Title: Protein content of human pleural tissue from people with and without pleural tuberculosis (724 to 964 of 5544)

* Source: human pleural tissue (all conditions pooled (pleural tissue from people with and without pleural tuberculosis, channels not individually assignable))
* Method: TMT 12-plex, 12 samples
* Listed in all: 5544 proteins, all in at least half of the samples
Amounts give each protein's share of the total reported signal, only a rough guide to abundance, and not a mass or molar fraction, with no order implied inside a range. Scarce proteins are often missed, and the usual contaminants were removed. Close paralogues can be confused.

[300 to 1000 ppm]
ANKRD44 [Q8N8A2]; ARHGEF1 [Q92888]; ATP6V1B2 [P21281]; BLVRA [P53004]; CARS1 [P49589]; CCAR2 [Q8N163]; CD2AP [Q9Y5K6]; CEMIP2 [Q9UHN6].
CHD4 [Q14839]; CILP [O75339]; CRP [P02741]; CS [O75390]; CSK [P41240]; CTBP2 [P56545]; CUL3 [Q13618]; DCN [P07585].
DENND4C [Q5VZ89]; DLD [P09622]; DOCK5 [Q9H7D0]; DPP4 [P27487]; EHD2 [Q9NZN4]; EIF2S3 [P41091]; EIF3CL [B5ME19]; EIF4G3 [O43432].
EMILIN2 [Q9BXX0]; EPX [P11678]; ETFB [P38117]; GLOD4 [Q9HC38]; GMFG [O60234]; GSTO1 [P78417]; IKBIP [Q70UQ0]; INPP5D [Q92835].
IPO5 [O00410]; ITSN1 [Q15811]; KLKB1 [P03952]; MANF [P55145]; MX2 [P20592]; NFKB2 [Q00653]; NIBAN2 [Q96TA1]; NMI [Q13287].
NUCB1 [Q02818]; PECAM1 [P16284]; PLA2G4A [P47712]; PLBD1 [Q6P4A8]; PLCB3 [Q01970]; PREP [P48147]; PSIP1 [O75475]; PSMC1 [P62191].
PSMC5 [P62195]; PSMD11 [O00231]; RABGGTA [Q92696]; RPL21 [P46778]; RPN2 [P04844]; RPS15A [P62244]; SEC23IP [Q9Y6Y8]; SEC63 [Q9UGP8].
SERPINB2 [P05120]; SMARCC2 [Q8TAQ2]; STAT6 [P42226]; SUCLG2 [Q96I99]; SUPT16H [Q9Y5B9]; UGDH [O60701]; USP14 [P54578]; VAPA [Q9P0L0].
YWHAH [Q04917]; ZC3HAV1 [Q7Z2W4]; ZYX [Q15942].

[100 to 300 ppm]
ABCE1 [P61221]; ABCF1 [Q8NE71]; ACADM [P11310]; ADH5 [P11766]; AHNAK2 [Q8IVF2]; AHSG [P02765]; AIF1 [P55008]; ALDH18A1 [P54886]; ALDH7A1 [P49419]; ALOX5 [P09917]; ANKFY1 [Q9P2R3].
AP1G1 [O43747]; AP1M1 [Q9BXS5]; AP2B1 [P63010]; APBB1IP [Q7Z5R6]; ARF4 [P18085]; ARHGAP4 [P98171]; ARPC1B [O15143]; ASCC3 [Q8N3C0]; ASPH [Q12797]; ATG7 [O95352]; ATIC [P31939].
BIRC6 [Q9NR09]; BLVRB [P30043]; C1S [P09871]; CACNA2D1 [P54289]; CAST [P20810]; CCDC88A [Q3V6T2]; CCDC88B [A6NC98]; CCDC93 [Q567U6]; CDC37 [Q16543]; CDC42 [P60953]; CDK5RAP3 [Q96JB5].
CFI [P05156]; CLASP1 [Q7Z460]; CPT1A [P50416]; CRYBG1 [Q9Y4K1]; CUL5 [Q93034]; CUX1 [Q13948]; CYB5R3 [P00387]; CYRIB [Q9NUQ9]; DDX23 [Q9BUQ8]; DDX3X [O00571]; DIAPH2 [O60879].
DNAJB4 [Q9UDY4]; DOCK1 [Q14185]; DYNC1LI1 [Q9Y6G9]; DYNC1LI2 [O43237]; ECH1 [Q13011]; EDC4 [Q6P2E9]; ELMO1 [Q92556]; FAM120A [Q9NZB2]; FCHO2 [Q0JRZ9]; FKBP7 [Q9Y680]; FNBP1 [Q96RU3].
FNDC3A [Q9Y2H6]; FTH1 [P02794]; GAK [O14976]; GNAI2 [P04899]; GNPDA1 [P46926]; GRB2 [P62993]; H1-10 [Q92522]; H1-2 [P16403]; H6PD [O95479]; HEXA [P06865]; HK3 [P52790].
HNRNPDL [O14979]; HPRT1 [P00492]; HRG [P04196]; IPO7 [O95373]; ITGAL [P20701]; KRT19 [P08727]; LACTB [P83111]; LAMB2 [P55268]; LBP [P18428]; LONP1 [P36776]; LRG1 [P02750].
LRRC47 [Q8N1G4]; LRRC59 [Q96AG4]; MAN2A1 [Q16706]; MAPK3 [P27361]; MARCKS [P29966]; ME2 [P23368]; MLEC [Q14165]; MMP2 [P08253]; MRC2 [Q9UBG0]; MST1 [P26927]; MTA2 [O94776].
MYL12B [O14950]; MYO1G [B0I1T2]; MYO6 [Q9UM54]; NCF1 [P14598]; NCF4 [Q15080]; NOP56 [O00567]; NUDC [Q9Y266]; NUP98 [P52948]; OLA1 [Q9NTK5]; ORM1 [P02763]; PACSIN2 [Q9UNF0].
PCOLCE [Q15113]; PDLIM1 [O00151]; PDS5B [Q9NTI5]; PEBP1 [P30086]; PGM3 [O95394]; PICALM [Q13492]; PIK3AP1 [Q6ZUJ8]; PITPNA [Q00169]; PLIN3 [O60664]; PPP1R18 [Q6NYC8]; PPP1R7 [Q15435].
PRKAR2A [P13861]; PROS1 [P07225]; PSMA1 [P25786]; PSMA4 [P25789]; PSMA6 [P60900]; PSMD12 [O00232]; PSME2 [Q9UL46]; PTBP1 [P26599]; PTPN12 [Q05209]; PXN [P49023]; RAB10 [P61026].
RABGAP1 [Q9Y3P9]; RBMX [P38159]; RNH1 [P13489]; RPL34 [P49207]; RPL35A [P18077]; RPL5 [P46777]; RPS10 [P46783]; RPS13 [P62277]; RPS19 [P39019]; RPS27A [P62979]; RPS4X [P62701].
S100A10 [P60903]; SART1 [O43290]; SART3 [Q15020]; SCARB2 [Q14108]; SCFD1 [Q8WVM8]; SDHA [P31040]; SEC61A1 [P61619]; SERPINE1 [P05121]; SH3BP1 [Q9Y3L3]; SHMT2 [P34897]; SLC16A3 [O15427].
SNX9 [Q9Y5X1]; SOD1 [P00441]; SPATS2L [Q9NUQ6]; STMN1 [P16949]; STT3B [Q8TCJ2]; STXBP3 [O00186]; SYMPK [Q92797]; TAP1 [Q03518]; TAP2 [Q03519]; TBCA [O75347]; TCIRG1 [Q13488].
TGM2 [P21980]; TNFAIP2 [Q03169]; TNS1 [Q9HBL0]; TOMM70 [O94826]; TPT1 [P13693]; TRIM25 [Q14258]; TRIP11 [Q15643]; USP15 [Q9Y4E8]; USP24 [Q9UPU5]; VASP [P50552]; VAT1 [Q99536].
VBP1 [P61758]; VDAC1 [P21796]; WASHC2A [Q641Q2]; WASHC4 [Q2M389]; WBP11 [Q9Y2W2]; WDR11 [Q9BZH6]; WNK1 [Q9H4A3]; XPNPEP1 [Q9NQW7]; ZZEF1 [O43149].